Staphylococcus aureus SAUSA300_1548 ComE operon protein 2

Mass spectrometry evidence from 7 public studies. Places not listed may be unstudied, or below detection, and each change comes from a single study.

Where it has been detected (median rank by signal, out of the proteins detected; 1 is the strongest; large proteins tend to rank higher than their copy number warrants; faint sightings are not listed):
• cultured cells [no. 650 of 1400 (7 studies, 450 to 910)]

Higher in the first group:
• 500 µM 2,2-dipyridyl (6 h) vs untreated, in Staphylococcus aureus USA300 LAC wild-type cells grown in TSB: 1.8× (n=3)
• 6 µM L15 (5 h) vs DMSO, in Staphylococcus aureus USA300 Lac (JE2) cells: 1.9× (n=4)

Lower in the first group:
• growth on bovine serum vs growth on BHI, in Staphylococcus aureus JE2 (MRSA) cultures grown on agar: 2.3× (n=5)
• growth in milk vs growth on BHI, in Staphylococcus aureus JE2 (MRSA) cultures grown on agar: 4.6× (n=5)
• growth in milk vs growth on bovine serum, in Staphylococcus aureus JE2 (MRSA) cultures grown on agar: 1.9× (n=5)